Title: Proteome of human iPSC-derived cardiac cells at day 8 of differentiation from healthy control lines (rows 1–311 of 6843)

Induced pluripotent stem cells from healthy donors were differentiated in culture toward the cardiac lineage and harvested on day 8, an early point when cardiac progenitors are becoming cardiomyocytes. Whole-cell lysates were measured by label-free mass spectrometry. These cells serve as the healthy reference in a study of hypoplastic left heart syndrome, a severe congenital defect in which the left ventricle is underdeveloped.

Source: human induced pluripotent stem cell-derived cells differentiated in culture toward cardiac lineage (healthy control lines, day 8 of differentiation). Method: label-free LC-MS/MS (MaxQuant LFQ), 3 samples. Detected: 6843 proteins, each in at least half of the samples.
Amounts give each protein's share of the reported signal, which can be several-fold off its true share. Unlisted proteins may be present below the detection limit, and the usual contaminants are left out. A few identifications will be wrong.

Actin, cytoplasmic 1 (ACTB): 2%; Keratin, type II cytoskeletal 8 (KRT8): 1.9%; Keratin, type I cytoskeletal 18 (KRT18): 1.4%; Myosin-7 (MYH7): 1.2%; Tubulin alpha-1B chain (TUBA1B): 1.2%; Histone H2B type 1-H (H2BC9/H2BC18): 1.1%; Heat shock protein HSP 90-beta (HSP90AB1): 1.1%; Elongation factor 1-alpha 1 (EEF1A1/EEF1A1P5): 1%; Histone H4 (H4C1): 0.97%; Vimentin (VIM): 0.92%; 60 kDa heat shock protein, mitochondrial (HSPD1): 0.9%; Pyruvate kinase PKM (PKM): 0.86%; Histone H2A type 2-A (H2AC18): 0.85%; Glyceraldehyde-3-phosphate dehydrogenase (GAPDH): 0.79%; Tubulin beta-2B chain (TUBB2B): 0.78%.
Heat shock cognate 71 kDa protein (HSPA8): 0.76%; Myosin-10 (MYH10): 0.74%; Actin, alpha cardiac muscle 1 (ACTC1): 0.66%; Myosin-9 (MYH9): 0.65%; Endoplasmin (HSP90B1): 0.65%; Myosin-6 (MYH6): 0.64%; Keratin, type I cytoskeletal 19 (KRT19): 0.62%; Heterogeneous nuclear ribonucleoproteins A2/B1 (HNRNPA2B1): 0.61%; Alpha-enolase (ENO1): 0.61%; Endoplasmic reticulum chaperone BiP (HSPA5): 0.61%; ATP synthase F(1) complex subunit alpha, mitochondrial (ATP5F1A): 0.59%; ATP synthase F(1) complex subunit beta, mitochondrial (ATP5F1B): 0.58%; Heterogeneous nuclear ribonucleoprotein M (HNRNPM): 0.58%; Nucleophosmin (NPM1): 0.58%; Serpin H1 (SERPINH1): 0.58%.
Filamin-C (FLNC): 0.56%; Protein disulfide-isomerase A3 (PDIA3): 0.53%; Histone H1.2 (H1-2): 0.49%; Heterogeneous nuclear ribonucleoprotein U (HNRNPU): 0.49%; Tropomyosin 1 (TPM1): 0.48%; Titin (TTN): 0.48%; DNA-dependent protein kinase catalytic subunit (PRKDC): 0.46%; Heterogeneous nuclear ribonucleoproteins C1/C2 (HNRNPC): 0.45%; Heterogeneous nuclear ribonucleoprotein A1 (HNRNPA1): 0.44%; Elongation factor 2 (EEF2): 0.43%; Heterogeneous nuclear ribonucleoprotein K (HNRNPK): 0.41%; Calreticulin (CALR): 0.4%; Fibronectin (FN1): 0.38%; Nucleolin (NCL): 0.37%; Filamin-A (FLNA): 0.36%.
Stress-70 protein, mitochondrial (HSPA9): 0.36%; Histone H3.3 (H3-3A/H3-5): 0.35%; Neutral alpha-glucosidase AB (GANAB): 0.33%; Heterogeneous nuclear ribonucleoprotein H (HNRNPH1): 0.33%; ATP-dependent RNA helicase A (DHX9): 0.32%; Malate dehydrogenase, mitochondrial (MDH2): 0.31%; Histone H1.5 (H1-5): 0.31%; Heat shock protein HSP 90-alpha (HSP90AA1): 0.3%; Fatty acid synthase (FASN): 0.3%; Phosphoglycerate kinase 1 (PGK1): 0.28%; Lamin-B1 (LMNB1): 0.27%; Clathrin heavy chain 1 (CLTC): 0.27%; 14-3-3 protein epsilon (YWHAE): 0.27%; Peroxiredoxin-1 (PRDX1): 0.26%; Transcription intermediary factor 1-beta (TRIM28): 0.26%.
Heterogeneous nuclear ribonucleoprotein L (HNRNPL): 0.26%; Cytoplasmic dynein 1 heavy chain 1 (DYNC1H1): 0.26%; Insulin-like growth factor 2 mRNA-binding protein 1 (IGF2BP1): 0.25%; Eukaryotic initiation factor 4A-I (EIF4A1): 0.25%; Myosin light chain 4 (MYL4): 0.25%; Small ribosomal subunit protein eS1 (RPS3A): 0.25%; Protein disulfide-isomerase (P4HB): 0.25%; X-ray repair cross-complementing protein 6 (XRCC6): 0.25%; Nestin (NES): 0.24%; Tubulin beta-4B chain (TUBB4B): 0.24%; ADP/ATP translocase 3 (SLC25A6): 0.24%; Tubulin beta chain (TUBB): 0.24%; Alpha-actinin-4 (ACTN4): 0.24%; Matrin-3 (MATR3): 0.24%; Small ribosomal subunit protein uS3 (RPS3): 0.23%.
Spectrin alpha chain, non-erythrocytic 1 (SPTAN1): 0.23%; Calnexin (CANX): 0.23%; Fructose-bisphosphate aldolase A (ALDOA): 0.22%; Triosephosphate isomerase (TPI1): 0.22%; Peptidyl-prolyl cis-trans isomerase A (PPIA): 0.22%; Leucine-rich PPR motif-containing protein, mitochondrial (LRPPRC): 0.21%; Spectrin beta chain, non-erythrocytic 1 (SPTBN1): 0.21%; D-3-phosphoglycerate dehydrogenase (PHGDH): 0.21%; Small ribosomal subunit protein eS4, X isoform (RPS4X): 0.21%; Protein disulfide-isomerase A4 (PDIA4): 0.21%; Probable ATP-dependent RNA helicase DDX5 (DDX5): 0.21%; X-ray repair cross-complementing protein 5 (XRCC5): 0.19%; Heat shock protein beta-1 (HSPB1): 0.19%; Core histone macro-H2A.1 (MACROH2A1): 0.19%; L-lactate dehydrogenase A chain (LDHA): 0.19%.
Small ribosomal subunit protein uS4 (RPS9): 0.19%; Splicing factor, proline- and glutamine-rich (SFPQ): 0.19%; T-complex protein 1 subunit theta (CCT8): 0.18%; Prohibitin 1 (PHB1): 0.18%; L-lactate dehydrogenase B chain (LDHB): 0.18%; Peroxiredoxin-6 (PRDX6): 0.18%; Profilin-1 (PFN1): 0.18%; Cytoskeleton-associated protein 4 (CKAP4): 0.18%; Heterogeneous nuclear ribonucleoprotein D0 (HNRNPD): 0.18%; Heterogeneous nuclear ribonucleoprotein A3 (HNRNPA3): 0.17%; Interleukin enhancer-binding factor 3 (ILF3): 0.17%; T-complex protein 1 subunit beta (CCT2): 0.17%; Exportin-2 (CSE1L): 0.17%; Non-POU domain-containing octamer-binding protein (NONO): 0.17%; Small ribosomal subunit protein uS5 (RPS2): 0.17%.
Ubiquitin-ribosomal protein eS31 fusion protein (RPS27A/UBB/UBA52): 0.17%; Heterogeneous nuclear ribonucleoprotein R (HNRNPR): 0.16%; Fascin (FSCN1): 0.16%; Transitional endoplasmic reticulum ATPase (VCP): 0.16%; Dolichyl-diphosphooligosaccharide--protein glycosyltransferase subunit 1 (RPN1): 0.16%; Large ribosomal subunit protein uL3 (RPL3): 0.16%; Protein disulfide-isomerase A6 (PDIA6): 0.16%; Cofilin-1 (CFL1): 0.16%; GTP-binding nuclear protein Ran (RAN): 0.16%; Large ribosomal subunit protein eL6 (RPL6): 0.15%; Large ribosomal subunit protein uL4 (RPL4): 0.15%; 14-3-3 protein zeta/delta (YWHAZ): 0.15%; Large ribosomal subunit protein eL8 (RPL7A): 0.15%; Neuroblast differentiation-associated protein AHNAK (AHNAK): 0.15%; Large ribosomal subunit protein uL30 (RPL7): 0.15%.
Nuclear autoantigenic sperm protein (NASP): 0.15%; Poly [ADP-ribose] polymerase 1 (PARP1): 0.15%; Spliceosome RNA helicase DDX39B (DDX39B): 0.15%; Importin subunit beta-1 (KPNB1): 0.15%; Prohibitin-2 (PHB2): 0.15%; Polypyrimidine tract-binding protein 1 (PTBP1): 0.14%; Large ribosomal subunit protein uL1 (RPL10A): 0.14%; Vinculin (VCL): 0.14%; Serine hydroxymethyltransferase, mitochondrial (SHMT2): 0.14%; Annexin A6 (ANXA6): 0.14%; Non-selective voltage-gated ion channel VDAC1 (VDAC1): 0.14%; Peptidyl-prolyl cis-trans isomerase B (PPIB): 0.14%; Hypoxia up-regulated protein 1 (HYOU1): 0.14%; Transketolase (TKT): 0.14%; T-complex protein 1 subunit delta (CCT4): 0.13%.
T-complex protein 1 subunit gamma (CCT3): 0.13%; Poly(rC)-binding protein 1 (PCBP1): 0.13%; Non-selective voltage-gated ion channel VDAC2 (VDAC2): 0.13%; T-complex protein 1 subunit zeta (CCT6A): 0.13%; Pre-mRNA-processing-splicing factor 8 (PRPF8): 0.13%; Sodium/potassium-transporting ATPase subunit alpha-1 (ATP1A1): 0.13%; U5 small nuclear ribonucleoprotein 200 kDa helicase (SNRNP200): 0.13%; Probable ATP-dependent RNA helicase DDX17 (DDX17): 0.13%; Large ribosomal subunit protein uL2 (RPL8): 0.12%; Small ribosomal subunit protein eS6 (RPS6): 0.12%; Core histone macro-H2A.2 (MACROH2A2): 0.12%; Transgelin (TAGLN): 0.12%; Heterogeneous nuclear ribonucleoprotein A0 (HNRNPA0): 0.12%; Xin actin-binding repeat-containing protein 1 (XIRP1): 0.12%; Elongation factor 1-gamma (EEF1G): 0.12%.
Desmoplakin (DSP): 0.12%; Large ribosomal subunit protein P2 (RPLP2): 0.12%; Large ribosomal subunit protein eL18 (RPL18): 0.12%; Elongation factor Tu, mitochondrial (TUFM): 0.12%; Small ribosomal subunit protein uS15 (RPS13): 0.12%; Large ribosomal subunit protein eL15 (RPL15): 0.12%; Annexin A5 (ANXA5): 0.12%; Eukaryotic translation initiation factor 5A-1 (EIF5A/EIF5AL1): 0.11%; Phosphoglycerate mutase 1 (PGAM1): 0.11%; T-complex protein 1 subunit epsilon (CCT5): 0.11%; Ubiquitin-like modifier-activating enzyme 1 (UBA1): 0.11%; Serine/arginine-rich splicing factor 1 (SRSF1): 0.11%; Histone H2A.Z (H2AZ1/H2AZ2): 0.11%; 10 kDa heat shock protein, mitochondrial (HSPE1-MOB4): 0.11%; Small ribosomal subunit protein eS19 (RPS19): 0.11%.
Large ribosomal subunit protein uL10 (RPLP0/RPLP0P6): 0.11%; Small ribosomal subunit protein uS9 (RPS16): 0.11%; Glucosidase 2 subunit beta (PRKCSH): 0.11%; Small ribosomal subunit protein uS10 (RPS20): 0.11%; MICOS complex subunit MIC60 (IMMT): 0.11%; Serine/arginine-rich splicing factor 3 (SRSF3): 0.11%; Small ribosomal subunit protein uS2 (RPSA): 0.1%; Histone H3.2 (H3C15): 0.1%; Myosin light chain 7 (MYL7): 0.1%; Annexin A2 (ANXA2/ANXA2P2): 0.1%; High mobility group protein HMG-I/HMG-Y (HMGA1): 0.1%; Nucleolar protein 56 (NOP56): 0.1%; Troponin T, cardiac muscle (TNNT2): 0.1%; Creatine kinase B-type (CKB): 0.1%; Small ribosomal subunit protein RACK1 (RACK1): 0.099%.
Bifunctional purine biosynthesis protein ATIC (ATIC): 0.099%; Isocitrate dehydrogenase [NADP], mitochondrial (IDH2): 0.097%; Small ribosomal subunit protein eS8 (RPS8): 0.096%; rRNA 2'-O-methyltransferase fibrillarin (FBL): 0.096%; T-complex protein 1 subunit alpha (TCP1): 0.096%; Protein unc-45 homolog B (UNC45B): 0.096%; Poly(rC)-binding protein 2 (PCBP2): 0.095%; Small ribosomal subunit protein uS8 (RPS15A): 0.095%; T-complex protein 1 subunit eta (CCT7): 0.095%; Solute carrier family 2, facilitated glucose transporter member 3 (SLC2A3/SLC2A14): 0.093%; Large ribosomal subunit protein uL5 (RPL11): 0.093%; Aspartate--tRNA ligase, cytoplasmic (DARS1): 0.093%; Far upstream element-binding protein 2 (KHSRP): 0.092%; Large ribosomal subunit protein uL22 (RPL17): 0.091%; Isocitrate dehydrogenase [NADP] cytoplasmic (IDH1): 0.091%.
Apolipoprotein E (APOE): 0.091%; Small ribosomal subunit protein eS25 (RPS25): 0.091%; Large ribosomal subunit protein eL13 (RPL13): 0.09%; Alpha-actinin-1 (ACTN1): 0.09%; Large ribosomal subunit protein eL20 (RPL18A): 0.089%; Trifunctional enzyme subunit alpha, mitochondrial (HADHA): 0.089%; Sarcoplasmic/endoplasmic reticulum calcium ATPase 2 (ATP2A2): 0.089%; Small ribosomal subunit protein uS13 (RPS18): 0.088%; Interleukin enhancer-binding factor 2 (ILF2): 0.088%; Catenin alpha-1 (CTNNA1): 0.088%; ATP-dependent RNA helicase DHX15 (DHX15): 0.088%; Peroxiredoxin-2 (PRDX2): 0.086%; Aconitate hydratase, mitochondrial (ACO2): 0.086%; Serine/threonine-protein phosphatase 2A 65 kDa regulatory subunit A alpha isoform (PPP2R1A): 0.085%; Large ribosomal subunit protein eL28 (RPL28): 0.084%.
Cytochrome b-c1 complex subunit 2, mitochondrial (UQCRC2): 0.084%; Heat shock 70 kDa protein 1B (HSPA1B/HSPA1A): 0.083%; Insulin-like growth factor 2 mRNA-binding protein 3 (IGF2BP3): 0.083%; Dolichyl-diphosphooligosaccharide--protein glycosyltransferase 48 kDa subunit (DDOST): 0.082%; Small ribosomal subunit protein uS17 (RPS11): 0.082%; RNA-binding motif protein, X chromosome (RBMX): 0.081%; Thioredoxin-dependent peroxide reductase, mitochondrial (PRDX3): 0.08%; Large ribosomal subunit protein eL27 (RPL27): 0.08%; Heterogeneous nuclear ribonucleoprotein H3 (HNRNPH3): 0.08%; ATP-dependent 6-phosphofructokinase, platelet type (PFKP): 0.08%; KH domain-containing, RNA-binding, signal transduction-associated protein 1 (KHDRBS1): 0.08%; Glutathione S-transferase P (GSTP1): 0.079%; Myosin regulatory light chain 12B (MYL12B): 0.079%; Lupus La protein (SSB): 0.079%; Aspartate aminotransferase, mitochondrial (GOT2): 0.079%.
C-1-tetrahydrofolate synthase, cytoplasmic (MTHFD1): 0.079%; 26S proteasome non-ATPase regulatory subunit 2 (PSMD2): 0.079%; Calumenin (CALU): 0.078%; Hexokinase-1 (HK1): 0.078%; Polyadenylate-binding protein 1 (PABPC1/PABPC3): 0.078%; Staphylococcal nuclease domain-containing protein 1 (SND1): 0.078%; RNA-binding protein Raly (RALY): 0.077%; Stress-induced-phosphoprotein 1 (STIP1): 0.077%; DNA replication licensing factor MCM3 (MCM3): 0.077%; Large ribosomal subunit protein uL6 (RPL9): 0.077%; Solute carrier family 25 member 3 (SLC25A3): 0.077%; Histone H1.0 (H1-0): 0.075%; Large ribosomal subunit protein uL15 (RPL27A): 0.075%; Citrate synthase, mitochondrial (CS): 0.074%; Large ribosomal subunit protein uL11 (RPL12): 0.074%.
DNA replication licensing factor MCM5 (MCM5): 0.074%; Large ribosomal subunit protein eL21 (RPL21): 0.074%; WD repeat-containing protein 1 (WDR1): 0.074%; Exportin-1 (XPO1): 0.074%; Small ribosomal subunit protein uS7 (RPS5): 0.074%; Isoleucine--tRNA ligase, cytoplasmic (IARS1): 0.074%; Plectin (PLEC): 0.074%; ATP-dependent RNA helicase DDX3X (DDX3X): 0.073%; 10 kDa heat shock protein, mitochondrial (HSPE1): 0.072%; 116 kDa U5 small nuclear ribonucleoprotein component (EFTUD2): 0.072%; Small ribosomal subunit protein eS7 (RPS7): 0.072%; Chromodomain-helicase-DNA-binding protein 4 (CHD4): 0.072%; Serine/arginine-rich splicing factor 7 (SRSF7): 0.072%; Heat shock 70 kDa protein 4 (HSPA4): 0.072%; Large ribosomal subunit protein uL18 (RPL5): 0.072%.
Elongation factor 1-delta (EEF1D): 0.071%; ADP-ribosylation factor 4 (ARF4): 0.071%; Large ribosomal subunit protein uL16 (RPL10): 0.071%; Histone H1.10 (H1-10): 0.07%; Reticulocalbin-1 (RCN1): 0.07%; Dolichyl-diphosphooligosaccharide--protein glycosyltransferase subunit 2 (RPN2): 0.07%; Plakophilin-2 (PKP2): 0.07%; DNA replication licensing factor MCM4 (MCM4): 0.07%; High mobility group protein B1 (HMGB1/HMGB1P1): 0.07%; Bifunctional glutamate/proline--tRNA ligase (EPRS1): 0.069%; Large ribosomal subunit protein uL13 (RPL13A): 0.069%; Histone H2A type 1 (H2AC11/H2AC14/H2AC12/…): 0.069%; Adenosylhomocysteinase (AHCY): 0.069%; DNA topoisomerase 2-beta (TOP2B): 0.069%; PC4 and SFRS1-interacting protein (PSIP1): 0.069%.
FACT complex subunit SPT16 (SUPT16H): 0.069%; Complement component 1 Q subcomponent-binding protein, mitochondrial (C1QBP): 0.068%; Dihydropyrimidinase-related protein 2 (DPYSL2): 0.068%; Inosine-5'-monophosphate dehydrogenase 2 (IMPDH2): 0.067%; Nuclear mitotic apparatus protein 1 (NUMA1): 0.067%; Small ribosomal subunit protein uS11 (RPS14): 0.067%; DNA replication licensing factor MCM7 (MCM7): 0.067%; Nucleolar RNA helicase 2 (DDX21): 0.067%; Large ribosomal subunit protein eL33 (RPL35A): 0.066%; Beta-actin-like protein 2 (ACTBL2): 0.066%; Calmodulin (CALM1): 0.066%; Fumarate hydratase, mitochondrial (FH): 0.066%; Alpha-aminoadipic semialdehyde dehydrogenase (ALDH7A1): 0.065%; Dihydropyrimidinase-related protein 3 (DPYSL3): 0.065%; Kinectin (KTN1): 0.065%.
Cytochrome b-c1 complex subunit 1, mitochondrial (UQCRC1): 0.065%; Splicing factor 3B subunit 1 (SF3B1): 0.065%; DNA mismatch repair protein Msh6 (MSH6): 0.063%; Splicing factor 3B subunit 3 (SF3B3): 0.062%; Large ribosomal subunit protein eL24 (RPL24): 0.062%; Pyruvate dehydrogenase E1 component subunit beta, mitochondrial (PDHB): 0.062%; Large ribosomal subunit protein uL24 (RPL26): 0.062%; Multifunctional protein CAD (CAD): 0.062%; Basigin (BSG): 0.061%; Protein SET (SET): 0.061%; Delta-1-pyrroline-5-carboxylate synthase (ALDH18A1): 0.061%; Small ribosomal subunit protein eS10 (RPS10-NUDT3): 0.061%; Dihydrolipoyllysine-residue acetyltransferase component of pyruvate dehydrogenase complex, mitochondrial (DLAT): 0.061%; DNA topoisomerase 1 (TOP1): 0.06%; Ras-related protein Rab-1A (RAB1A): 0.06%.
Peroxisomal multifunctional enzyme type 2 (HSD17B4): 0.06%; Caldesmon (CALD1): 0.06%; Prelamin-A/C (LMNA): 0.06%; Large ribosomal subunit protein eL14 (RPL14): 0.06%; Heterogeneous nuclear ribonucleoprotein Q (SYNCRIP): 0.06%; Talin-1 (TLN1): 0.059%; Protein lin-28 homolog A (LIN28A): 0.059%; RuvB-like 2 (RUVBL2): 0.059%; Nucleoprotein TPR (TPR): 0.059%; ELAV-like protein 1 (ELAVL1): 0.059%; Importin-5 (IPO5): 0.059%.

Cardiac sarcomere proteins (MYH7, MYH6, ACTC1, TTN, TPM1) are already among the most abundant, next to cytoskeletal, chaperone and glycolytic housekeeping proteins. The simple epithelial keratins KRT8, KRT18 and KRT19 and the non-muscle myosins MYH9 and MYH10 rank high, consistent with a mixed culture that still contains non-cardiomyocyte and less mature cells at this stage.